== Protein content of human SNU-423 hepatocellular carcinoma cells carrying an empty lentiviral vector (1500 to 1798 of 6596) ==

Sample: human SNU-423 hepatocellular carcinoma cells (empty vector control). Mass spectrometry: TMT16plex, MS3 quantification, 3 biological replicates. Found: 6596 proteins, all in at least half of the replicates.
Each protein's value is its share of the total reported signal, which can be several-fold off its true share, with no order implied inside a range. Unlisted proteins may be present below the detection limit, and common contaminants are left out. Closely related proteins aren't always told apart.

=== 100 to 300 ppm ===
• Aladin (AAAS) [Q9NRG9]
• AP2-associated protein kinase 1 (AAK1) [Q2M2I8]
• Alanyl-tRNA editing protein Aarsd1 (AARSD1) [Q9BTE6]
• Multidrug resistance-associated protein 1 (ABCC1) [P33527]
• Golgi resident protein GCP60 (ACBD3) [Q9H3P7]
• Low molecular weight phosphotyrosine protein phosphatase (ACP1) [P24666]
• Long-chain-fatty-acid--CoA ligase 1 (ACSL1) [P33121]
• Actin, alpha cardiac muscle 1 (ACTC1) [P68032]
• Adhesion G protein-coupled receptor E5 (ADGRE5) [P48960]
• A-kinase anchor protein 13 (AKAP13) [Q12802]
• Aflatoxin B1 aldehyde reductase member 2 (AKR7A2) [O43488]
• Aldehyde dehydrogenase X, mitochondrial (ALDH1B1) [P30837]
• Anaphase-promoting complex subunit 1 (ANAPC1) [Q9H1A4]
• Ankyrin repeat and KH domain-containing protein 1 (ANKHD1) [Q8IWZ3]
• Acidic leucine-rich nuclear phosphoprotein 32 family member B (ANP32B) [Q92688]
• AP-1 complex subunit gamma-1 (AP1G1) [O43747]
• AP-3 complex subunit sigma-1 (AP3S1) [Q92572]
• Acylamino-acid-releasing enzyme (APEH) [P13798]
• Apolipoprotein E (APOE) [P02649]
• Amyloid-beta precursor protein (APP) [P05067]
• ADP-ribosylation factor 3 (ARF3) [P61204]
• Arfaptin-1 (ARFIP1) [P53367]
• AT-rich interactive domain-containing protein 1A (ARID1A) [O14497]
• E3 ubiquitin-protein ligase ARIH1 (ARIH1) [Q9Y4X5]
• Armadillo repeat-containing X-linked protein 3 (ARMCX3) [Q9UH62]
• Actin-related protein 2/3 complex subunit 1B (ARPC1B) [O15143]
• Actin-related protein 2/3 complex subunit 4 (ARPC4) [P59998]
• ATPase family AAA domain-containing protein 2 (ATAD2) [Q6PL18]
• Autophagy-related protein 9A (ATG9A) [Q7Z3C6]
• Copper transport protein ATOX1 (ATOX1) [O00244]
• Plasma membrane calcium-transporting ATPase 4 (ATP2B4) [P23634]
• V-type proton ATPase subunit B, brain isoform (ATP6V1B2) [P21281]
• Flavin reductase (NADPH) (BLVRB) [P30043]
• Ribosome biogenesis protein BMS1 homolog (BMS1) [Q14692]
• 3'(2'),5'-bisphosphate nucleotidase 1 (BPNT1) [O95861]
• BRO1 domain-containing protein BROX (BROX) [Q5VW32]
• Bystin (BYSL) [Q13895]
• Calcium-regulated heat-stable protein 1 (CARHSP1) [Q9Y2V2]
• Carbonyl reductase [NADPH] 3 (CBR3) [O75828]
• Coiled-coil domain-containing protein 50 (CCDC50) [Q8IVM0]
• Coiled-coil domain-containing protein 86 (CCDC86) [Q9H6F5]
• Centrosomal protein of 131 kDa (CEP131) [Q9UPN4]
• Cingulin-like protein 1 (CGNL1) [Q0VF96]
• Chromodomain-helicase-DNA-binding protein 8 (CHD8) [Q9HCK8]
• Citron Rho-interacting kinase (CIT) [O14578]
• CLIP-associating protein 1 (CLASP1) [Q7Z460]
• Chloride intracellular channel protein 4 (CLIC4) [Q9Y696]
• ATP-dependent clpX-like chaperone, mitochondrial (CLPX) [O76031]
• Clustered mitochondria protein homolog (CLUH) [O75153]
• Cap-specific mRNA (nucleoside-2'-O-)-methyltransferase 1 (CMTR1) [Q8N1G2]
• CCHC-type zinc finger nucleic acid binding protein (CNBP) [P62633]
• COMM domain-containing protein 3 (COMMD3) [Q9UBI1]
• Coatomer subunit gamma-2 (COPG2) [Q9UBF2]
• Cytochrome c oxidase subunit 5A, mitochondrial (COX5A) [P20674]
• Cleavage and polyadenylation specificity factor subunit 1 (CPSF1) [Q10570]
• Cleavage and polyadenylation specificity factor subunit 2 (CPSF2) [Q9P2I0]
• Carnitine O-palmitoyltransferase 2, mitochondrial (CPT2) [P23786]
• Crooked neck-like protein 1 (CRNKL1) [Q9BZJ0]
• Cleavage stimulation factor subunit 1 (CSTF1) [Q05048]
• Transcriptional repressor CTCF (CTCF) [P49711]
• Cullin-2 (CUL2) [Q13617]
• Cullin-5 (CUL5) [Q93034]
• Lanosterol 14-alpha demethylase (CYP51A1) [Q16850]
• N(G),N(G)-dimethylarginine dimethylaminohydrolase 1 (DDAH1) [O94760]
• D-dopachrome decarboxylase (DDT) [P30046]
• ATP-dependent RNA helicase DDX39A (DDX39A) [O00148]
• Probable ATP-dependent RNA helicase DDX56 (DDX56) [Q9NY93]
• ATP-dependent RNA helicase DHX8 (DHX8) [Q14562]
• Dihydrolipoyllysine-residue acetyltransferase component of pyruvate dehydrogenase complex, mitochondrial (DLAT) [P10515]
• Dihydrolipoyllysine-residue succinyltransferase component of 2-oxoglutarate dehydrogenase complex, mitochondrial (DLST) [P36957]
• DnaJ homolog subfamily C member 11 (DNAJC11) [Q9NVH1]
• DnaJ homolog subfamily C member 3 (DNAJC3) [Q13217]
• Aspartyl aminopeptidase (DNPEP) [Q9ULA0]
• Developmentally-regulated GTP-binding protein 2 (DRG2) [P55039]
• Desmoglein-2 (DSG2) [Q14126]
• Translation initiation factor eIF2B subunit alpha (EIF2B1) [Q14232]
• Eukaryotic translation initiation factor 3 subunit K (EIF3K) [Q9UBQ5]
• Eukaryotic translation initiation factor 3 subunit M (EIF3M) [Q7L2H7]
• Eukaryotic initiation factor 4A-II (EIF4A2) [Q14240]
• Elongin-B (ELOB) [Q15370]
• Protein enabled homolog (ENAH) [Q8N8S7]
• Epidermal growth factor receptor kinase substrate 8 (EPS8) [Q12929]
• Receptor tyrosine-protein kinase erbB-2 (ERBB2) [P04626]
• Endoplasmic reticulum-Golgi intermediate compartment protein 1 (ERGIC1) [Q969X5]
• ESF1 homolog (ESF1) [Q9H501]
• Exocyst complex component 5 (EXOC5) [O00471]
• Oxaloacetate tautomerase FAHD1, mitochondrial (FAHD1) [Q6P587]
• Farnesyl pyrophosphate synthase (FDPS) [P14324]
• Peptidyl-prolyl cis-trans isomerase FKBP9 (FKBP9) [O95302]
• Fascin (FSCN1) [Q16658]
• Lysosomal alpha-glucosidase (GAA) [P10253]
• Cyclin-G-associated kinase (GAK) [O14976]
• Polypeptide N-acetylgalactosaminyltransferase 1 (GALNT1) [Q10472]
• Gem-associated protein 4 (GEMIN4) [P57678]
• ATPase GET3 (GET3) [O43681]
• Gamma-glutamylcyclotransferase (GGCT) [O75223]
• Vitamin K-dependent gamma-carboxylase (GGCX) [P38435]
• Gamma-glutamyl hydrolase (GGH) [Q92820]
• Guanine nucleotide-binding protein subunit alpha-13 (GNA13) [Q14344]
• Guanine nucleotide-binding protein G(i) subunit alpha-2 (GNAI2) [P04899]
• Guanine nucleotide-binding protein-like 3 (GNL3) [Q9BVP2]
• Golgi-associated PDZ and coiled-coil motif-containing protein (GOPC) [Q9HD26]
• GRIP1-associated protein 1 (GRIPAP1) [Q4V328]
• Glutathione reductase, mitochondrial (GSR) [P00390]
• General transcription factor 3C polypeptide 2 (GTF3C2) [Q8WUA4]
• Very-long-chain (3R)-3-hydroxyacyl-CoA dehydratase 3 (HACD3) [Q9P035]
• HAUS augmin-like complex subunit 6 (HAUS6) [Q7Z4H7]
• Probable E3 ubiquitin-protein ligase HERC4 (HERC4) [Q5GLZ8]
• Protein HEXIM1 (HEXIM1) [O94992]
• Huntingtin-interacting protein 1 (HIP1) [O00291]
• Signal peptide peptidase (HM13) [Q8TCT9]
• Heme oxygenase 2 (HMOX2) [P30519]
• Heterogeneous nuclear ribonucleoprotein A0 (HNRNPA0) [Q13151]
• Isocitrate dehydrogenase [NAD] subunit beta, mitochondrial (IDH3B) [O43837]
• Integrin-linked kinase-associated serine/threonine phosphatase 2C (ILKAP) [Q9H0C8]
• 2-hydroxyacyl-CoA lyase 2 (ILVBL) [A1L0T0]
• Integrator complex subunit 13 (INTS13) [Q9NVM9]
• Insulin receptor substrate 1 (IRS1) [P35568]
• Integrin alpha-5 (ITGA5) [P08648]
• Lysine-specific histone demethylase 1A (KDM1A) [O60341]
• Kinesin-like protein KIF20A (KIF20A) [O95235]
• Kinesin light chain 1 (KLC1) [Q07866]
• Kinesin light chain 2 (KLC2) [Q9H0B6]
• Laminin subunit alpha-5 (LAMA5) [O15230]
• LEM domain-containing protein 2 (LEMD2) [Q8NC56]
• LIM and cysteine-rich domains protein 1 (LMCD1) [Q9NZU5]
• Leucyl-cystinyl aminopeptidase (LNPEP) [Q9UIQ6]
• Leucine-rich repeat-containing protein 40 (LRRC40) [Q9H9A6]
• Putative RNA-binding protein Luc7-like 2 (LUC7L2) [Q9Y383]
• Mitotic spindle assembly checkpoint protein MAD1 (MAD1L1) [Q9Y6D9]
• Protein mago nashi homolog (MAGOH) [P61326]
• Alpha-mannosidase 2 (MAN2A1) [Q16706]
• Microtubule-associated protein 1S (MAP1S) [Q66K74]
• Mitogen-activated protein kinase kinase kinase kinase 4 (MAP4K4) [O95819]
• Serine/threonine-protein kinase MARK2 (MARK2) [Q7KZI7]
• Cell surface glycoprotein MUC18 (MCAM) [P43121]
• Germinal-center associated nuclear protein (MCM3AP) [O60318]
• Mediator of RNA polymerase II transcription subunit 12 (MED12) [Q93074]
• [F-actin]-monooxygenase MICAL3 (MICAL3) [Q7RTP6]
• Neprilysin (MME) [P08473]
• 3-mercaptopyruvate sulfurtransferase (MPST) [P25325]
• Methylthioribose-1-phosphate isomerase (MRI1) [Q9BV20]
• Large ribosomal subunit protein bL27m (MRPL27) [Q9P0M9]
• Large ribosomal subunit protein uL3m (MRPL3) [P09001]
• Large ribosomal subunit protein mL39 (MRPL39) [Q9NYK5]
• Large ribosomal subunit protein mL40 (MRPL40) [Q9NQ50]
• Small ribosomal subunit protein mS27 (MRPS27) [Q92552]
• S-methyl-5'-thioadenosine phosphorylase (MTAP) [Q13126]
• Unconventional myosin-Ie (MYO1E) [Q12965]
• NEDD8-activating enzyme E1 regulatory subunit (NAE1) [Q13564]
• Gamma-soluble NSF attachment protein (NAPG) [Q99747]
• NAD(P)H-hydrate epimerase (NAXE) [Q8NCW5]
• BOS complex subunit NCLN (NCLN) [Q969V3]
• Nuclear receptor corepressor 1 (NCOR1) [O75376]
• Nuclear receptor corepressor 2 (NCOR2) [Q9Y618]
• NADH dehydrogenase [ubiquinone] 1 alpha subcomplex subunit 10, mitochondrial (NDUFA10) [O95299]
• NADH-ubiquinone oxidoreductase 75 kDa subunit, mitochondrial (NDUFS1) [P28331]
• Serine/threonine-protein kinase Nek9 (NEK9) [Q8TD19]
• Negative elongation factor A (NELFA) [Q9H3P2]
• Cysteine desulfurase (NFS1) [Q9Y697]
• Protein NipSnap homolog 2 (NIPSNAP2) [O75323]
• Omega-amidase NIT2 (NIT2) [Q9NQR4]
• Neurolysin, mitochondrial (NLN) [Q9BYT8]
• N-myc-interactor (NMI) [Q13287]
• Nucleolar complex protein 2 homolog (NOC2L) [Q9Y3T9]
• Nucleolar protein 16 (NOP16) [Q9Y3C1]
• Nuclear protein localization protein 4 homolog (NPLOC4) [Q8TAT6]
• Neuroplastin (NPTN) [Q9Y639]
• Neuropilin-1 (NRP1) [O14786]
• NudC domain-containing protein 1 (NUDCD1) [Q96RS6]
• NudC domain-containing protein 3 (NUDCD3) [Q8IVD9]
• Cleavage and polyadenylation specificity factor subunit 5 (NUDT21) [O43809]
• Nucleoporin p54 (NUP54) [Q7Z3B4]
• Nuclear transport factor 2 (NUTF2) [P61970]
• Protein O-GlcNAcase (OGA) [O60502]
• Origin recognition complex subunit 2 (ORC2) [Q13416]
• Oxysterol-binding protein-related protein 3 (OSBPL3) [Q9H4L5]
• Oxysterol-binding protein-related protein 8 (OSBPL8) [Q9BZF1]
• Polyadenylate-binding protein 2 (PABPN1) [Q86U42]
• Phosphofurin acidic cluster sorting protein 1 (PACS1) [Q6VY07]
• Lymphokine-activated killer T-cell-originated protein kinase (PBK) [Q96KB5]
• Poly(rC)-binding protein 2 (PCBP2) [Q15366]
• Prenylcysteine oxidase 1 (PCYOX1) [Q9UHG3]
• Ethanolamine-phosphate cytidylyltransferase (PCYT2) [Q99447]
• Pyruvate dehydrogenase E1 component subunit alpha, somatic form, mitochondrial (PDHA1) [P08559]
• Proline-, glutamic acid- and leucine-rich protein 1 (PELP1) [Q8IZL8]
• Glycerol-3-phosphate phosphatase (PGP) [A6NDG6]
• PHD finger-like domain-containing protein 5A (PHF5A) [Q7RTV0]
• Phosphatidylinositol 4-kinase type 2-alpha (PI4K2A) [Q9BTU6]
• GPI-anchor transamidase component PIGS (PIGS) [Q96S52]
• GPI-anchor transamidase component PIGT (PIGT) [Q969N2]
• Peptidyl-prolyl cis-trans isomerase NIMA-interacting 4 (PIN4) [Q9Y237]
• Phosphatidylinositol transfer protein beta isoform (PITPNB) [P48739]
• Serine/threonine-protein kinase N2 (PKN2) [Q16513]
• Protein PML (PML) [P29590]
• Ribonucleases P/MRP protein subunit POP1 (POP1) [Q99575]
• Inorganic pyrophosphatase 2, mitochondrial (PPA2) [Q9H2U2]
• Suppressor of SWI4 1 homolog (PPAN) [Q9NQ55]
• Serine/threonine-protein phosphatase 1 regulatory subunit 10 (PPP1R10) [Q96QC0]
• Protein phosphatase 1 regulatory subunit 7 (PPP1R7) [Q15435]
• Serine/threonine-protein phosphatase 6 regulatory subunit 3 (PPP6R3) [Q5H9R7]
• 5'-AMP-activated protein kinase subunit gamma-1 (PRKAG1) [P54619]
• cAMP-dependent protein kinase type I-alpha regulatory subunit (PRKAR1A) [P10644]
• Protein arginine N-methyltransferase 3 (PRMT3) [O60678]
• Ribose-phosphate pyrophosphokinase 1 (PRPS1) [P60891]
• Proteasome subunit alpha type-4 (PSMA4) [P25789]
• Proteasome subunit beta type-8 (PSMB8) [P28062]
• 26S proteasome non-ATPase regulatory subunit 10 (PSMD10) [O75832]
• 26S proteasome non-ATPase regulatory subunit 7 (PSMD7) [P51665]
• 26S proteasome non-ATPase regulatory subunit 9 (PSMD9) [O00233]
• Proteasome inhibitor PI31 subunit (PSMF1) [Q92530]
• Polypyrimidine tract-binding protein 3 (PTBP3) [O95758]
• Prostaglandin E synthase 3 (PTGES3) [Q15185]
• Prostaglandin reductase 1 (PTGR1) [Q14914]
• Tyrosine-protein phosphatase non-receptor type 23 (PTPN23) [Q9H3S7]
• Receptor-type tyrosine-protein phosphatase F (PTPRF) [P10586]
• Pumilio homolog 1 (PUM1) [Q14671]
• Pumilio homolog 3 (PUM3) [Q15397]
• KH domain-containing RNA-binding protein QKI (QKI) [Q96PU8]
• Ras-related protein Rab-1B (RAB1B) [Q9H0U4]
• Ras-related protein Rab-21 (RAB21) [Q9UL25]
• Histone-binding protein RBBP4 (RBBP4) [Q09028]
• RNA-binding protein 26 (RBM26) [Q5T8P6]
• RNA-binding protein 27 (RBM27) [Q9P2N5]
• RNA exonuclease 4 (REXO4) [Q9GZR2]
• Replication factor C subunit 2 (RFC2) [P35250]
• Replication factor C subunit 4 (RFC4) [P35249]
• Raftlin (RFTN1) [Q14699]
• Chaperone Ric-8A (RIC8A) [Q9NPQ8]
• E3 ubiquitin-protein ligase BRE1B (RNF40) [O75150]
• Large ribosomal subunit protein eL24 (RPL24) [P83731]
• Large ribosomal subunit protein P2 (RPLP2) [P05387]
• RRP15-like protein (RRP15) [Q9Y3B9]
• U3 small nucleolar RNA-interacting protein 2 (RRP9) [O43818]
• Ribosome biogenesis regulatory protein homolog (RRS1) [Q15050]
• Sorting and assembly machinery component 50 homolog (SAMM50) [Q9Y512]
• 45 kDa calcium-binding protein (SDF4) [Q9BRK5]
• Selenocysteine insertion sequence-binding protein 2 (SECISBP2) [Q96T21]
• Protein sel-1 homolog 1 (SEL1L) [Q9UBV2]
• Methanethiol oxidase (SELENBP1) [Q13228]
• Semaphorin-7A (SEMA7A) [O75326]
• Actin-histidine N-methyltransferase (SETD3) [Q86TU7]
• Splicing factor 3B subunit 6 (SF3B6) [Q9Y3B4]
• Sideroflexin-1 (SFXN1) [Q9H9B4]
• SH3 domain-containing kinase-binding protein 1 (SH3KBP1) [Q96B97]
• Mitochondrial 2-oxoglutarate/malate carrier protein (SLC25A11) [Q02978]
• Mitochondrial glutamate carrier 1 (SLC25A22) [Q9H936]
• SRA stem-loop-interacting RNA-binding protein, mitochondrial (SLIRP) [Q9GZT3]
• SWI/SNF-related matrix-associated actin-dependent regulator of chromatin subfamily A member 1 (SMARCA1) [P28370]
• Sphingomyelin phosphodiesterase 4 (SMPD4) [Q9NXE4]
• Synaptosomal-associated protein 23 (SNAP23) [O00161]
• U2 small nuclear ribonucleoprotein B'' (SNRPB2) [P08579]
• Putative small nuclear ribonucleoprotein G-like protein 15 (SNRPGP15) [A8MWD9]
• Sorting nexin-12 (SNX12) [Q9UMY4]
• Sorting nexin-5 (SNX5) [Q9Y5X3]
• Signal peptidase complex subunit 2 (SPCS2) [Q15005]
• Spermidine synthase (SRM) [P19623]
• Signal recognition particle 14 kDa protein (SRP14) [P37108]
• Signal recognition particle receptor subunit beta (SRPRB) [Q9Y5M8]
• Serine/arginine-rich splicing factor 3 (SRSF3) [P84103]
• Suppressor of tumorigenicity 14 protein (ST14) [Q9Y5Y6]
• Stromal interaction molecule 1 (STIM1) [Q13586]
• SUN domain-containing protein 1 (SUN1) [O94901]
• Synapse-associated protein 1 (SYAP1) [Q96A49]
• Synemin (SYNM) [O15061]
• TATA-binding protein-associated factor 2N (TAF15) [Q92804]
• Threonine--tRNA ligase, mitochondrial (TARS2) [Q9BW92]
• TBC1 domain family member 15 (TBC1D15) [Q8TC07]
• Transcription elongation factor A protein 1 (TCEA1) [P23193]
• Testis-expressed protein 264 (TEX264) [Q9Y6I9]
• Dimethyladenosine transferase 2, mitochondrial (TFB2M) [Q9H5Q4]
• THUMP domain-containing protein 1 (THUMPD1) [Q9NXG2]
• TIP41-like protein (TIPRL) [O75663]
• Transmembrane emp24 domain-containing protein 10 (TMED10) [P49755]
• Mitochondrial import receptor subunit TOM40 homolog (TOMM40) [O96008]
• Pachytene checkpoint protein 2 homolog (TRIP13) [Q15645]
• tRNA (guanine(26)-N(2))-dimethyltransferase (TRMT1) [Q9NXH9]
• TELO2-interacting protein 1 homolog (TTI1) [O43156]
• Tubulin beta-4A chain (TUBB4A) [P04350]
• Tubulin beta-6 chain (TUBB6) [Q9BUF5]
• Thioredoxin-like protein 1 (TXNL1) [O43396]
• Splicing factor U2AF 35 kDa subunit (U2AF1) [Q01081]
• Splicing factor U2AF 65 kDa subunit (U2AF2) [P26368]
• NEDD8-conjugating enzyme Ubc12 (UBE2M) [P61081]
• Cytochrome b-c1 complex subunit Rieske, mitochondrial (UQCRFS1) [P47985]
• Probable U3 small nucleolar RNA-associated protein 11 (UTP11) [Q9Y3A2]
• U3 small nucleolar RNA-associated protein 6 homolog (UTP6) [Q9NYH9]
• Non-selective voltage-gated ion channel VDAC3 (VDAC3) [Q9Y277]
• Actin nucleation-promoting factor WASL (WASL) [O00401]
• WD repeat and HMG-box DNA-binding protein 1 (WDHD1) [O75717]
• WD repeat-containing protein 3 (WDR3) [Q9UNX4]
• WD repeat-containing protein 43 (WDR43) [Q15061]
• WD repeat-containing protein 46 (WDR46) [O15213]
• DNA repair protein XRCC1 (XRCC1) [P18887]
• Tyrosine--tRNA ligase, mitochondrial (YARS2) [Q9Y2Z4]
• Synaptobrevin homolog YKT6 (YKT6) [O15498]
• Zinc finger CCHC domain-containing protein 8 (ZCCHC8) [Q6NZY4]
• CAAX prenyl protease 1 homolog (ZMPSTE24) [O75844]
• BUB3-interacting and GLEBS motif-containing protein ZNF207 (ZNF207) [O43670]